Title: Clostridioides difficile ABC-type transport system, sugar-family extracellular solute-binding protein (CD630_25500) [Q182N7]

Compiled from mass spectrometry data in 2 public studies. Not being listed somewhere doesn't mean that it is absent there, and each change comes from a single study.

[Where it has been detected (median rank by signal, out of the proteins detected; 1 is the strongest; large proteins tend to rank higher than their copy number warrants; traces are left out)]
- cultured cells [no. 390 of 1700 (2 studies, 330 to 460)]
- cultured cells (Clostridioides difficile with Agathobacter rectalis) [no. 500 of 1700 (1 study)]

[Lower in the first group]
- Clostridioides difficile 630 grown anaerobically in mGAM medium; co-culture with Agathobacter rectalis vs mono-culture: 1.8x (n=4)